Proteins of the cerebral cortex synaptic fraction in Ts65Dn and euploid male mice (rows 1–207 of 1661)

The cerebral cortex of adult male Ts65Dn mice and their euploid littermates was homogenised, and a Triton X-100-insoluble membrane pellet was collected as a synaptic fraction. Ts65Dn mice carry an extra small chromosome that includes a segment of mouse chromosome 16 orthologous to much of human chromosome 21, and they are a widely used model of Down syndrome. From 28 to 88 days of age the mice drank either water or water containing fluoxetine, a selective serotonin reuptake inhibitor. This page pools material from all four genotype and treatment groups.

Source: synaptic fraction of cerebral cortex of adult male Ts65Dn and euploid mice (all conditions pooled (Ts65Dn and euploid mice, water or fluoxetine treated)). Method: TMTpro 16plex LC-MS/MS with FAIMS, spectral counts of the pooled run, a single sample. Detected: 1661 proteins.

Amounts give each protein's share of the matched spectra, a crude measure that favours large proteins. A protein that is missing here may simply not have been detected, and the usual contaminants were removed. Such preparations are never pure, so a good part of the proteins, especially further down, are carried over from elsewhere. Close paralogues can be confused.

Actin, cytoplasmic 2 (Actg1) [P63260]: 18000 ppm; Dynamin-1 (Dnm1) [P39053]: 12000 ppm; Hexokinase-1 (Hk1) [P17710]: 11000 ppm; Myelin basic protein (Mbp) [P04370]: 9700 ppm; Tubulin beta-4B chain (Tubb4b) [P68372]: 9600 ppm; ATP synthase F(1) complex subunit alpha, mitochondrial (Atp5f1a) [Q03265]: 7700 ppm; Clathrin heavy chain 1 (Cltc) [Q68FD5]: 7700 ppm; Spectrin beta chain, non-erythrocytic 1 (Sptbn1) [Q62261]: 7200 ppm; Spectrin alpha chain, non-erythrocytic 1 (Sptan1) [P16546]: 7200 ppm.
Septin-11 (Septin11) [Q8C1B7]: 7000 ppm; 2',3'-cyclic-nucleotide 3'-phosphodiesterase (Cnp) [P16330]: 6800 ppm; Synapsin-1 (Syn1) [O88935]: 6600 ppm; ATP synthase F(1) complex catalytic subunit beta, mitochondrial (Atp5f1b) [P56480]: 6500 ppm; Calcium/calmodulin-dependent protein kinase type II subunit alpha (Camk2a) [P11798]: 6200 ppm; Fructose-bisphosphate aldolase A (Aldoa) [P05064]: 6000 ppm; Creatine kinase U-type, mitochondrial (Ckmt1) [P30275]: 6000 ppm; Heat shock cognate 71 kDa protein (Hspa8) [P63017]: 5800 ppm; Sodium/potassium-transporting ATPase subunit alpha-2 (Atp1a2) [Q6PIE5]: 5800 ppm.
Coronin-1A (Coro1a) [O89053]: 5500 ppm; Cytoplasmic dynein 1 heavy chain 1 (Dync1h1) [Q9JHU4]: 5500 ppm; Syntaxin-binding protein 1 (Stxbp1) [O08599]: 5400 ppm; Amphiphysin (Amph) [Q7TQF7]: 5400 ppm; ADP/ATP translocase 2 (Slc25a5) [P51881]: 5200 ppm; Citrate synthase, mitochondrial (Cs) [Q9CZU6]: 5100 ppm; Dihydrolipoyllysine-residue acetyltransferase component of pyruvate dehydrogenase complex, mitochondrial (Dlat) [Q8BMF4]: 5100 ppm; AP-2 complex subunit beta (Ap2b1) [Q9DBG3]: 4800 ppm; Protein bassoon (Bsn) [O88737]: 4800 ppm.
AP-2 complex subunit alpha-1 (Ap2a1) [P17426]: 4700 ppm; Methylglutaconyl-CoA hydratase, mitochondrial (Auh) [Q9JLZ3]: 4600 ppm; Dihydropyrimidinase-related protein 2 (Dpysl2) [O08553]: 4600 ppm; Microtubule-associated protein 1A (Map1a) [Q9QYR6]: 4400 ppm; Malate dehydrogenase, mitochondrial (Mdh2) [P08249]: 4200 ppm; Endophilin-A1 (Sh3gl2) [Q62420]: 3900 ppm; Microtubule-associated protein tau (Mapt) [P10637]: 3900 ppm; V-type proton ATPase catalytic subunit A (Atp6v1a) [P50516]: 3800 ppm; Microtubule-associated protein 2 (Map2) [P20357]: 3800 ppm.
Glyceraldehyde-3-phosphate dehydrogenase (Gapdh) [P16858]: 3700 ppm; Spectrin beta chain (Sptbn2) [Q68FG2]: 3700 ppm; Ankyrin-2 (Ank2) [Q8C8R3]: 3700 ppm; Plectin (Plec) [Q9QXS1]: 3600 ppm; Guanine nucleotide-binding protein G(o) subunit alpha (Gnao1) [P18872]: 3500 ppm; Pyruvate dehydrogenase E1 component subunit alpha, somatic form, mitochondrial (Pdha1) [P35486]: 3500 ppm; Protein phosphatase 3 catalytic subunit alpha (Ppp3ca) [P63328]: 3300 ppm; Mitochondrial import receptor subunit TOM70 (Tomm70) [Q9CZW5]: 3200 ppm; Tenascin-R (Tnr) [Q8BYI9]: 3200 ppm.
Elongation factor 1-alpha 2 (Eef1a2) [P62631]: 3200 ppm; Tubulin alpha-4A chain (Tuba4a) [P68368]: 3100 ppm; Septin-5 (Septin5) [Q9Z2Q6]: 3100 ppm; MICOS complex subunit Mic60 (Immt) [Q8CAQ8]: 3100 ppm; 60 kDa heat shock protein, mitochondrial (Hspd1) [P63038]: 3100 ppm; Synapsin-2 (Syn2) [Q64332]: 3000 ppm; Synaptotagmin-1 (Syt1) [P46096]: 2800 ppm; Cofilin-1 (Cfl1) [P18760]: 2700 ppm; Contactin-1 (Cntn1) [P12960]: 2700 ppm.
Septin-7 (Septin7) [O55131]: 2700 ppm; 14-3-3 protein zeta/delta (Ywhaz) [P63101]: 2600 ppm; BAR/IMD domain-containing adapter protein 2 (Baiap2) [Q8BKX1]: 2600 ppm; Vesicle-fusing ATPase (Nsf) [P46460]: 2500 ppm; Microtubule-associated protein 6 (Map6) [Q7TSJ2]: 2500 ppm; Serine/threonine-protein phosphatase 2A 65 kDa regulatory subunit A alpha isoform (Ppp2r1a) [Q76MZ3]: 2500 ppm; Non-selective voltage-gated ion channel VDAC1 (Vdac1) [Q60932]: 2500 ppm; SRC kinase signaling inhibitor 1 (Srcin1) [Q9QWI6]: 2400 ppm; Histone H1.3 (H1-3) [P43277]: 2400 ppm.
Tubulin polymerization-promoting protein (Tppp) [Q7TQD2]: 2400 ppm; Protein kinase C and casein kinase substrate in neurons protein 1 (Pacsin1) [Q61644]: 2400 ppm; V-type proton ATPase 116 kDa subunit a 1 (Atp6v0a1) [Q9Z1G4]: 2300 ppm; Synaptojanin-1 (Synj1) [Q8CHC4]: 2300 ppm; V-type proton ATPase subunit B, brain isoform (Atp6v1b2) [P62814]: 2300 ppm; Alpha-internexin (Ina) [P46660]: 2300 ppm; Pyruvate dehydrogenase E1 component subunit beta, mitochondrial (Pdhb) [Q9D051]: 2200 ppm; Heat shock protein HSP 90-beta (Hsp90ab1) [P11499]: 2200 ppm; Microtubule-associated protein 1B (Map1b) [P14873]: 2200 ppm.
Peroxisomal multifunctional enzyme type 2 (Hsd17b4) [P51660]: 2200 ppm; NADH-ubiquinone oxidoreductase 75 kDa subunit, mitochondrial (Ndufs1) [Q91VD9]: 2200 ppm; Cytochrome b-c1 complex subunit 2, mitochondrial (Uqcrc2) [Q9DB77]: 2200 ppm; V-type proton ATPase subunit E 1 (Atp6v1e1) [P50518]: 2200 ppm; Clathrin coat assembly protein AP180 (Snap91) [Q61548]: 2100 ppm; Elongation factor Tu, mitochondrial (Tufm) [Q8BFR5]: 2100 ppm; Neurofascin (Nfasc) [Q810U3]: 2000 ppm; Ras/Rap GTPase-activating protein SynGAP (Syngap1) [F6SEU4]: 2000 ppm; Intersectin-1 (Itsn1) [Q9Z0R4]: 2000 ppm.
Clathrin light chain B (Cltb) [Q6IRU5]: 2000 ppm; Hemoglobin subunit alpha (Hba) [P01942]: 2000 ppm; Protein piccolo (Pclo) [Q9QYX7]: 1900 ppm; G protein-regulated inducer of neurite outgrowth 1 (Gprin1) [Q3UNH4]: 1900 ppm; Aconitate hydratase, mitochondrial (Aco2) [Q99KI0]: 1900 ppm; AP2-associated protein kinase 1 (Aak1) [Q3UHJ0]: 1900 ppm; Septin-9 (Septin9) [Q80UG5]: 1900 ppm; T-complex protein 1 subunit delta (Cct4) [P80315]: 1900 ppm; Cytochrome b-c1 complex subunit 1, mitochondrial (Uqcrc1) [Q9CZ13]: 1900 ppm.
Phosphoglycerate kinase 1 (Pgk1) [P09411]: 1900 ppm; Cytochrome c oxidase subunit 5B, mitochondrial (Cox5b) [P19536]: 1900 ppm; Prohibitin-2 (Phb2) [O35129]: 1800 ppm; Glutamate dehydrogenase 1, mitochondrial (Glud1) [P26443]: 1800 ppm; AP-2 complex subunit sigma (Ap2s1) [P62743]: 1800 ppm; Pyruvate kinase PKM (Pkm) [P52480]: 1800 ppm; Myc box-dependent-interacting protein 1 (Bin1) [O08539]: 1800 ppm; Electrogenic aspartate/glutamate antiporter SLC25A12, mitochondrial (Slc25a12) [Q8BH59]: 1800 ppm; Non-selective voltage-gated ion channel VDAC2 (Vdac2) [Q60930]: 1700 ppm.
Plasma membrane calcium-transporting ATPase 2 (Atp2b2) [Q9R0K7]: 1700 ppm; Elongation factor 1-gamma (Eef1g) [Q9D8N0]: 1700 ppm; Prohibitin 1 (Phb1) [P67778]: 1700 ppm; Sodium/potassium-transporting ATPase subunit alpha-1 (Atp1a1) [Q8VDN2]: 1700 ppm; V-type proton ATPase subunit C 1 (Atp6v1c1) [Q9Z1G3]: 1700 ppm; AP-2 complex subunit alpha-2 (Ap2a2) [P17427]: 1700 ppm; Aspartate aminotransferase, mitochondrial (Got2) [P05202]: 1700 ppm; 2-oxoglutarate dehydrogenase-like, mitochondrial (Ogdhl) [E9Q7L0]: 1700 ppm; F-actin-capping protein subunit alpha-2 (Capza2) [P47754]: 1700 ppm.
Non-selective voltage-gated ion channel VDAC3 (Vdac3) [Q60931]: 1700 ppm; Dihydrolipoyl dehydrogenase, mitochondrial (Dld) [O08749]: 1700 ppm; Dihydropyrimidinase-related protein 1 (Crmp1) [P97427]: 1700 ppm; Large ribosomal subunit protein eL6 (Rpl6) [P47911]: 1700 ppm; AP-2 complex subunit mu (Ap2m1) [P84091]: 1700 ppm; Actin-related protein 2/3 complex subunit 4 (Arpc4) [P59999]: 1600 ppm; Glycerol-3-phosphate dehydrogenase, mitochondrial (Gpd2) [Q64521]: 1600 ppm; Dynamin-3 (Dnm3) [Q8BZ98]: 1600 ppm; Ezrin (Ezr) [P26040]: 1600 ppm.
T-complex protein 1 subunit theta (Cct8) [P42932]: 1600 ppm; Coronin-1B (Coro1b) [Q9WUM3]: 1600 ppm; 14-3-3 protein eta (Ywhah) [P68510]: 1600 ppm; Nck-associated protein 1 (Nckap1) [P28660]: 1500 ppm; Cytochrome c oxidase subunit 6C (Cox6c) [Q9CPQ1]: 1500 ppm; AP-1 complex subunit beta-1 (Ap1b1) [O35643]: 1500 ppm; T-complex protein 1 subunit eta (Cct7) [P80313]: 1500 ppm; Cytochrome b-c1 complex subunit 7 (Uqcrb) [Q9D855]: 1500 ppm; Mitochondrial 2-oxoglutarate/malate carrier protein (Slc25a11) [Q9CR62]: 1500 ppm.
Mitogen-activated protein kinase 1 (Mapk1) [P63085]: 1500 ppm; Clathrin light chain A (Clta) [O08585]: 1500 ppm; Myosin-10 (Myh10) [Q61879]: 1500 ppm; Histone H2AX (H2ax) [P27661]: 1400 ppm; Alpha-enolase (Eno1) [P17182]: 1400 ppm; Talin-2 (Tln2) [Q71LX4]: 1400 ppm; Src substrate cortactin (Cttn) [Q60598]: 1400 ppm; Catenin beta-1 (Ctnnb1) [Q02248]: 1400 ppm; Glutamate receptor 2 (Gria2) [P23819]: 1400 ppm.
Sodium/potassium-transporting ATPase subunit alpha-3 (Atp1a3) [Q6PIC6]: 1400 ppm; Flotillin-1 (Flot1) [O08917]: 1400 ppm; Large ribosomal subunit protein uL30 (Rpl7) [P14148]: 1400 ppm; Alpha-synuclein (Snca) [O55042]: 1400 ppm; Peptidyl-prolyl cis-trans isomerase A (Ppia) [P17742]: 1400 ppm; Cytoplasmic FMR1-interacting protein 2 (Cyfip2) [Q5SQX6]: 1400 ppm; Peroxiredoxin-2 (Prdx2) [Q61171]: 1400 ppm; Solute carrier family 25 member 3 (Slc25a3) [Q8VEM8]: 1400 ppm; ATP-dependent 6-phosphofructokinase, muscle type (Pfkm) [P47857]: 1400 ppm.
Far upstream element-binding protein 2 (Khsrp) [Q3U0V1]: 1300 ppm; Glutamine synthetase (Glul) [P15105]: 1300 ppm; T-complex protein 1 subunit zeta (Cct6a) [P80317]: 1300 ppm; V-type proton ATPase subunit H (Atp6v1h) [Q8BVE3]: 1300 ppm; Myelin proteolipid protein (Plp1) [P60202]: 1300 ppm; C-1-tetrahydrofolate synthase, cytoplasmic (Mthfd1) [Q922D8]: 1300 ppm; Tubulin beta-5 chain (Tubb5) [P99024]: 1300 ppm; Creatine kinase B-type (Ckb) [Q04447]: 1300 ppm; Unconventional myosin-Va (Myo5a) [Q99104]: 1300 ppm.
Stress-70 protein, mitochondrial (Hspa9) [P38647]: 1300 ppm; V-type proton ATPase subunit d 1 (Atp6v0d1) [P51863]: 1300 ppm; CLIP-associating protein 2 (Clasp2) [Q8BRT1]: 1300 ppm; Metabotropic glutamate receptor 3 (Grm3) [Q9QYS2]: 1300 ppm; T-complex protein 1 subunit beta (Cct2) [P80314]: 1300 ppm; Vigilin (Hdlbp) [Q8VDJ3]: 1300 ppm; ADP/ATP translocase 1 (Slc25a4) [P48962]: 1300 ppm; Histone H2B type 1-C/E/G (H2bc4) [Q6ZWY9]: 1300 ppm; Immunoglobulin superfamily member 8 (Igsf8) [Q8R366]: 1200 ppm.
Tropomodulin-2 (Tmod2) [Q9JKK7]: 1200 ppm; Dynactin subunit 2 (Dctn2) [Q99KJ8]: 1200 ppm; Heterogeneous nuclear ribonucleoprotein K (Hnrnpk) [P61979]: 1200 ppm; Enoyl-CoA hydratase, mitochondrial (Echs1) [Q8BH95]: 1200 ppm; Tubulin alpha-1A chain (Tuba1a) [P68369]: 1200 ppm; Beta-globin (Hbbt1) [A8DUK2]: 1200 ppm; Mitochondrial glutamate carrier 1 (Slc25a22) [Q9D6M3]: 1200 ppm; Dolichyl-diphosphooligosaccharide--protein glycosyltransferase subunit 1 (Rpn1) [Q91YQ5]: 1200 ppm; Aspartate aminotransferase, cytoplasmic (Got1) [P05201]: 1200 ppm.
WD repeat-containing protein 1 (Wdr1) [O88342]: 1200 ppm; Gamma-enolase (Eno2) [P17183]: 1200 ppm; Receptor-type tyrosine-protein phosphatase zeta (Ptprz1) [B9EKR1]: 1200 ppm; Protein kinase C gamma type (Prkcg) [P63318]: 1200 ppm; Succinate--CoA ligase [ADP-forming] subunit beta, mitochondrial (Sucla2) [Q9Z2I9]: 1200 ppm; SH3 and multiple ankyrin repeat domains protein 1 (Shank1) [D3YZU1]: 1200 ppm; DmX-like protein 2 (Dmxl2) [Q8BPN8]: 1200 ppm; Catenin alpha-2 (Ctnna2) [Q61301]: 1200 ppm; Leucine-rich repeat-containing protein 7 (Lrrc7) [Q80TE7]: 1200 ppm.
Nucleolin (Ncl) [P09405]: 1200 ppm; ATP synthase peripheral stalk subunit OSCP, mitochondrial (Atp5po) [Q9DB20]: 1200 ppm; Disks large homolog 1 (Dlg1) [Q811D0]: 1200 ppm; Vesicle-associated membrane protein-associated protein A (Vapa) [Q9WV55]: 1200 ppm; 14-3-3 protein epsilon (Ywhae) [P62259]: 1200 ppm; Elongation factor 1-beta (Eef1b) [O70251]: 1200 ppm; Myelin-oligodendrocyte glycoprotein (Mog) [Q61885]: 1100 ppm; Histone H4 (H4c1) [P62806]: 1100 ppm; Drebrin (Dbn1) [Q9QXS6]: 1100 ppm.
Large ribosomal subunit protein uL10 (Rplp0) [P14869]: 1100 ppm; Staphylococcal nuclease domain-containing protein 1 (Snd1) [Q78PY7]: 1100 ppm; Trifunctional enzyme subunit alpha, mitochondrial (Hadha) [Q8BMS1]: 1100 ppm; Spectrin beta chain, erythrocytic (Sptb) [P15508]: 1100 ppm; Large ribosomal subunit protein uL3 (Rpl3) [P27659]: 1100 ppm; Sideroflexin-3 (Sfxn3) [Q91V61]: 1100 ppm; Malate dehydrogenase, cytoplasmic (Mdh1) [P14152]: 1100 ppm; Triosephosphate isomerase (Tpi1) [P17751]: 1100 ppm; Albumin (Alb) [P07724]: 1100 ppm.
Ras-related C3 botulinum toxin substrate 3 (Rac3) [P60764]: 1100 ppm; C-terminal-binding protein 1 (Ctbp1) [O88712]: 1100 ppm; Actin-related protein 2/3 complex subunit 5 (Arpc5) [Q9CPW4]: 1100 ppm; Breast carcinoma-amplified sequence 1 homolog (Bcas1) [Q80YN3]: 1100 ppm; Ubiquitin-like modifier-activating enzyme 1 (Uba1) [Q02053]: 1100 ppm; Dihydropyrimidinase-related protein 5 (Dpysl5) [Q9EQF6]: 1100 ppm; Actin-related protein 2 (Actr2) [P61161]: 1100 ppm; Solute carrier family 12 member 5 (Slc12a5) [Q91V14]: 1000 ppm; T-complex protein 1 subunit gamma (Cct3) [P80318]: 1000 ppm.

Values are each protein's share of all spectra in a single pooled run, not absolute amounts. Near the top are the machinery of synaptic vesicle recycling, including dynamin-1, clathrin heavy chain, AP-2 subunits, amphiphysin and endophilin-A1, along with synapsins, syntaxin-binding protein 1, bassoon and CaMKII alpha. Myelin proteins (myelin basic protein, CNP) and many mitochondrial enzymes also rank highly. This shows that the detergent-insoluble pellet is a crude fraction that carries myelin and synaptic mitochondria, not pure synapses.